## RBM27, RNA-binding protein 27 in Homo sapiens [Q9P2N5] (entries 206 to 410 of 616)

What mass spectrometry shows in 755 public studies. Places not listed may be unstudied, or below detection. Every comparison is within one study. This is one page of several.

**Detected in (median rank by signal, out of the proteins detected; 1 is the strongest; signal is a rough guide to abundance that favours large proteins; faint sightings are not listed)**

- breast cell lines  rank 1400 of 2300 (1 study)
- A375 cells  rank 2200 of 5900 (12 studies, middle half 1900 to 2700)
- SUM159PT cells  rank 2200 of 5600 (5 studies, 1700 to 3400)
- THP-1 macrophages  rank 2100 of 5500 (5 studies, 1300 to 3300)
- EA.hy926 cells  rank 2600 of 7900 (2 studies, 2400 to 2700)
- A549 cells  rank 2300 of 6300 (21 studies, middle half 1900 to 2700)
- fibroblasts (Homo sapiens with Murine respirovirus)  rank 2500 of 7300 (1 study)
- T2 cells  rank 2000 of 4700 (1 study)
- fibroblasts  rank 2500 of 7300 (3 studies, 1800 to 2500)
- A2780 cells  rank 2300 of 6100 (4 studies, 1000 to 3000)
- Flp-In 293 cells  rank 2600 of 7700 (1 study)
- EBC-1 cells  rank 2100 of 5000 (2 studies, 1400 to 2700)
- 451Lu cells  rank 1800 of 4000 (1 study)
- MKL-1 cells (Homo sapiens with Merkel cell polyomavirus)  rank 1800 of 3900 (1 study)
- H1792 cells  rank 1600 of 2900 (1 study)
- OV231 cells  rank 2500 of 7200 (1 study)
- A549-ACE2 cells (Homo sapiens with Severe acute respiratory syndrome coronavirus 2)  rank 2200 of 5700 (3 studies, 960 to 2600)
- HL-60 cells  rank 2200 of 5500 (4 studies, 1600 to 2700)
- BT-474 cells  rank 2300 of 6100 (3 studies, 1200 to 2600)
- astrocytes (Homo sapiens with Human immunodeficiency virus 1 with Severe acute respiratory syndrome coronavirus 2)  rank 2200 of 5600 (1 study)
- pleura  rank 2200 of 5500 (1 study)
- MDA-MB-468 cells  rank 2400 of 6200 (4 studies, 1500 to 2400)
- SW620 cells  rank 2500 of 6700 (4 studies, 990 to 3600)
- dermal microvascular endothelial cells  rank 2500 of 6700 (2 studies, 2400 to 2600)
- AML blasts  rank 2300 of 5800 (2 studies, 2100 to 2500)
- JHOC-5 cells  rank 2500 of 6900 (2 studies, 2200 to 2900)
- Patu-T cells  rank 1600 of 2800 (1 study)
- C-28/I2 cells  rank 1900 of 3800 (1 study)
- OMM2.3 cells  rank 1700 of 3300 (1 study)
- SK-N-BE(2) cells (Homo sapiens with Human alphaherpesvirus 3)  rank 2300 of 5600 (1 study)
- Huh7 cells  rank 2600 of 7400 (9 studies, middle half 2100 to 3300)
- OPM-2 cells  rank 2800 of 8100 (1 study)
- glioblastoma cells  rank 2900 of 8700 (2 studies, 1400 to 4300)
- peripheral blood leukemia cells  rank 2300 of 5600 (3 studies, 2100 to 2600)
- H441 cells  rank 2700 of 7700 (2 studies, 2100 to 3300)
- breast  rank 2400 of 5900 (1 study)
- A549-ACE2 cells  rank 2300 of 5700 (3 studies, 1000 to 2400)
- 22Rv1 cells  rank 2200 of 5200 (7 studies, 1000 to 3500)
- chronic lymphocytic leukemia cells  rank 1900 of 3800 (3 studies, 1700 to 2700)
- OE33 cells  rank 2300 of 5500 (1 study)
- KBM-7 cells  rank 2700 of 7500 (1 study)
- CD4+CCR6+ T cells  rank 2200 of 5000 (1 study)
- Jurkat cells  rank 2600 of 6700 (12 studies, middle half 2300 to 2800)
- OKF6/TERT1 cells  rank 2000 of 4100 (1 study)
- neuroblastoma cells  rank 2000 of 3800 (1 study)
- HT-29 cells  rank 2900 of 8300 (4 studies, 1400 to 3900)
- peripheral blood mononuclear cells  rank 2500 of 6100 (4 studies, 580 to 3300)
- Hs 578T cells  rank 2400 of 5600 (2 studies, 1600 to 3100)
- A431 cells  rank 2800 of 8000 (2 studies, 2600 to 3100)
- T cells  rank 2200 of 4800 (4 studies, 1500 to 2800)
- astrocytes (Homo sapiens with Severe acute respiratory syndrome coronavirus 2)  rank 2400 of 5600 (1 study)
- mesenchymal stem cells  rank 2700 of 6900 (2 studies, 2000 to 3300)
- osteoblasts  rank 2700 of 7100 (1 study)
- UM-UC-3 cells  rank 2100 of 4100 (2 studies, 2000 to 2100)
- liver sinusoidal endothelial cells  rank 2700 of 6800 (1 study)
- peripheral blood leukocytes  rank 2000 of 4100 (1 study)
- HFFF2 cells  rank 2600 of 6700 (1 study)
- spleen  rank 1800 of 3200 (1 study)
- HPNE cells  rank 2300 of 4900 (1 study)
- naive T cells  rank 2400 of 5400 (1 study)
- NB4 cells  rank 2300 of 4900 (2 studies)
- HBEC3-KT cells  rank 2200 of 4600 (1 study)
- neural stem cells  rank 3000 of 8400 (2 studies, 2300 to 3700)
- NCI-H1975 cells  rank 2900 of 7900 (1 study)
- MM.1S cells  rank 2500 of 5900 (7 studies, 1200 to 3200)
- WPMY-1 cells  rank 1800 of 3100 (1 study)
- KG-1a cells  rank 2500 of 6000 (1 study)
- SU-DIPGXIII cells  rank 1700 of 2600 (1 study)
- DAOY cells  rank 2500 of 5900 (2 studies, 2000 to 3000)
- memory T cells  rank 2500 of 5500 (1 study)
- SW1463 cells  rank 3100 of 8600 (1 study)
- A549-ACE2 cells (Homo sapiens with Severe acute respiratory syndrome-related coronavirus)  rank 2500 of 5700 (1 study)
- KG-1 cells  rank 2600 of 6000 (1 study)
- BJ-5ta cells  rank 2700 of 6400 (1 study)
- ARPE-19 cells  rank 2700 of 6600 (2 studies, 2100 to 3300)
- acute myeloid leukemia cells  rank 2200 of 4300 (1 study)
- lung  rank 3100 of 8800 (3 studies, 2300 to 6700)
- Capan-2 cells  rank 2400 of 4900 (1 study)
- neurons  rank 2500 of 5800 (1 study)
- SK-N-BE(2) cells  rank 2700 of 6600 (2 studies, 2400 to 3100)
- luminal progenitor cells  rank 2600 of 5800 (1 study)
- Burkitt lymphoma tumor  rank 2400 of 4900 (1 study)
- HPB-ALL cells  rank 1900 of 3200 (1 study)
- hTERT RPE-1 cells  rank 2900 of 7100 (3 studies, 2400 to 3900)
- SeAx cells  rank 2000 of 3500 (1 study)
- neural progenitor cells  rank 2900 of 7300 (3 studies, 2600 to 3100)
- RERF-LC-KJ cells  rank 2000 of 3300 (1 study)
- P12-ICHIKAWA cells  rank 2000 of 3300 (1 study)
- BE(2)-C cells  rank 2500 of 5400 (2 studies, 2100 to 3000)
- iPSC-derived cardiac cells  rank 2800 of 6800 (1 study)
- pancreatic duct-like organoids  rank 2500 of 5200 (2 studies, 2300 to 2700)
- AMO-1 cells  rank 2200 of 3900 (2 studies, 1300 to 3000)
- DLD-1 cells  rank 2500 of 5200 (6 studies, 1400 to 3300)
- HepG2 cells  rank 2600 of 5800 (21 studies, middle half 2100 to 3200)
- regulatory T cells  rank 1900 of 3100 (1 study)
- leukemic stem/progenitor cells  rank 3100 of 7800 (1 study)
- RD cells  rank 3000 of 7700 (2 studies, 2700 to 3400)
- double-positive cells  rank 2600 of 5800 (1 study)
- NCI-H1650 cells  rank 2000 of 3300 (1 study)
- HFFF-TERT fibroblasts (Homo sapiens with human cytomegalovirus)  rank 2600 of 5800 (1 study)
- SK-MEL-2 cells  rank 2800 of 6600 (1 study)
- colon organoids  rank 3000 of 7500 (1 study)
- HSMM-C3 cells  rank 2200 of 4100 (1 study)
- GP2d cells  rank 2800 of 6200 (1 study)
- ChiPS4 cells  rank 2200 of 3900 (1 study)
- HCT116 cells  rank 2800 of 6500 (18 studies, middle half 2500 to 3500)
- HAP1 cells  rank 3000 of 7100 (11 studies, middle half 2200 to 3300)
- thymus  rank 2000 of 3100 (1 study)
- A549 cells (Homo sapiens with Severe acute respiratory syndrome coronavirus 2)  rank 2400 of 4500 (3 studies, 1800 to 2500)
- HK-2 cells (Homo sapiens with Severe acute respiratory syndrome coronavirus 2)  rank 2300 of 4300 (1 study)
- metastatic pancreatic ductal adenocarcinoma tumor  rank 3000 of 7000 (1 study)
- Huh1 cells  rank 2700 of 5900 (2 studies, 2400 to 3100)
- breast tumor  rank 2500 of 4900 (3 studies, 2100 to 3700)
- AC16 cells (Homo sapiens with Severe acute respiratory syndrome coronavirus 2)  rank 2400 of 4400 (1 study)
- U251 cells  rank 2900 of 6600 (2 studies)
- H4 cells  rank 2600 of 5100 (1 study)
- retinal pigment epithelium  rank 3000 of 7100 (1 study)
- NCI-H2030 cells  rank 2700 of 5600 (2 studies, 2200 to 3200)
- mobilized peripheral blood CD34+ cells  rank 3300 of 8300 (1 study)
- SNU-387 cells  rank 2900 of 6300 (2 studies, 2300 to 3500)
- cultured breast cell line  rank 3000 of 6900 (1 study)
- lung adenocarcinoma cells  rank 3000 of 7100 (2 studies, 1100 to 5000)
- iPSC-derived myoblasts  rank 2700 of 5700 (1 study)
- low-grade serous ovarian cancer cells  rank 2100 of 3400 (1 study)
- astrocytes  rank 2700 of 5600 (1 study)
- EGI-1 cells  rank 2800 of 5800 (1 study)
- CD3+ T cells  rank 2000 of 3100 (1 study)
- HEK293 Flp-In cells  rank 3400 of 8400 (1 study)
- prostate tumor orthograft (Homo sapiens with Mus musculus)  rank 2000 of 3000 (1 study)
- conventional CD4+ T cells  rank 2000 of 3000 (1 study)
- LOUCY cells  rank 2200 of 3600 (1 study)
- SK-MEL-239 cells  rank 2500 of 4700 (1 study)
- hepatocytes  rank 2700 of 5200 (2 studies, 2600 to 2700)
- PEO1 cells  rank 3000 of 6300 (1 study)
- CaOV3 cells  rank 2600 of 5000 (1 study)
- intermediate monocytes  rank 2400 of 4100 (1 study)
- CD34+ bone marrow cells  rank 2400 of 4100 (1 study)
- AC16 cells  rank 3000 of 6500 (2 studies, 2800 to 3200)
- A-498 cells  rank 3200 of 7400 (1 study)
- AGS cells  rank 2700 of 5300 (3 studies, 2700 to 3400)
- PANC-1 cells  rank 3200 of 7200 (4 studies, 2200 to 3800)
- MOLT-16 cells  rank 2200 of 3400 (1 study)
- HK-2 cells  rank 2600 of 4600 (2 studies, 2100 to 3000)
- HMy2.C1R cells  rank 3300 of 7700 (1 study)
- urothelial tumoroids  rank 2400 of 3800 (1 study)
- NCI-H660 cells  rank 3700 of 9500 (1 study)
- SUP-T1 cells  rank 2100 of 3100 (1 study)
- KARPAS-45 cells  rank 2200 of 3400 (1 study)
- umbilical vein endothelial cells  rank 2900 of 5900 (3 studies, 1900 to 3900)
- LX-2 cells  rank 3300 of 7300 (2 studies, 2600 to 3900)
- medulloblastoma  rank 3400 of 7700 (2 studies, 3100 to 3600)
- tumor  rank 3000 of 6200 (1 study)
- A673 cells  rank 3000 of 5900 (2 studies, 2000 to 4000)
- iPSC-derived cardiomyocyte differentiation culture  rank 2600 of 4400 (1 study)
- ovarian tumor  rank 3300 of 7300 (3 studies, 2800 to 4200)
- HFF-1 cells  rank 3300 of 7200 (2 studies, 3100 to 3500)
- melanoma  rank 3300 of 7400 (2 studies, 2500 to 4200)
- BT40 cells  rank 2700 of 4600 (1 study)
- HFF-1 cells (Homo sapiens with Human betaherpesvirus 5)  rank 2800 of 5100 (1 study)
- brain  rank 2400 of 3800 (1 study)
- N/TERT keratinocytes  rank 2700 of 4700 (1 study)
- iPSC-derived astrocytes  rank 3200 of 6800 (3 studies, 2700 to 4700)
- iPSC-derived neurons  rank 3300 of 6900 (5 studies, 1900 to 4900)
- cerebral organoids  rank 3200 of 6800 (5 studies, 2800 to 3800)
- DU145 cells  rank 3100 of 6200 (2 studies, 2700 to 3500)
- A1847 cells  rank 2600 of 4400 (1 study)
- PEER cells  rank 2300 of 3400 (1 study)
- dermal fibroblasts  rank 3000 of 5800 (5 studies, 2200 to 5400)
- OVSAHO cells  rank 2800 of 5000 (1 study)
- CHME3 cells  rank 2400 of 3800 (1 study)
- HSB-2 cells  rank 2300 of 3300 (1 study)
- hepatic stellate cells  rank 3200 of 6400 (1 study)
- tumor pericytes  rank 3000 of 5600 (1 study)
- cancer-associated fibroblasts  rank 3300 of 6700 (2 studies, 2700 to 3900)
- prostate cancer organoids  rank 3400 of 7100 (1 study)
- HCCLM3 cells  rank 3100 of 5800 (1 study)
- N/TERT-1 keratinocytes  rank 3300 of 6900 (1 study)
- OMM2.5 cells  rank 2300 of 3400 (1 study)
- telencephalic organoids  rank 3100 of 5900 (1 study)
- HUVEC  rank 3500 of 7500 (4 studies, 3300 to 4100)
- monocyte-derived macrophages  rank 3200 of 6200 (2 studies)
- pancreatic neuroendocrine neoplasm  rank 3400 of 7000 (1 study)
- brain endothelial cells  rank 3700 of 8500 (1 study)
- CD4+ CAR-T cells  rank 2900 of 5100 (1 study)
- skin fibroblasts  rank 3300 of 6500 (2 studies, 1700 to 4900)
- tonsil  rank 2900 of 5000 (1 study)
- aortic endothelial cells  rank 3800 of 8600 (1 study)
- medulloblastoma tumor  rank 3700 of 8300 (1 study)
- RPE1 cells  rank 2900 of 5100 (2 studies, 2800 to 3100)
- intestinal epithelial cell monolayers  rank 3000 of 5500 (1 study)
- NT2-D1 cells  rank 2900 of 4800 (1 study)
- kidney endothelial cells  rank 3800 of 8500 (1 study)
- endothelial colony forming cells  rank 3800 of 8300 (1 study)
- brain microvascular endothelial cells  rank 3000 of 5100 (4 studies, 2000 to 3600)
- VCaP cells  rank 3300 of 6300 (2 studies, 3000 to 3600)
- SK-N-SH cells (Homo sapiens with Severe acute respiratory syndrome coronavirus 2)  rank 2800 of 4600 (1 study)
- urothelial tumor cells  rank 2600 of 3700 (1 study)
- HEL cells  rank 3100 of 5500 (1 study)
- low-grade serous ovarian carcinoma cell lines  rank 3100 of 5500 (1 study)
- LS174T cells  rank 3200 of 6000 (1 study)
- NIH:OVCAR-3 cells  rank 2900 of 4900 (1 study)
- keratinocytes  rank 2700 of 4300 (3 studies, 2400 to 3200)
- ES-2 cells  rank 2900 of 4800 (1 study)
- MFM223 and MDA-MB-231 cells  rank 3500 of 6900 (1 study)
- QBI-293 cells  rank 3500 of 7000 (1 study)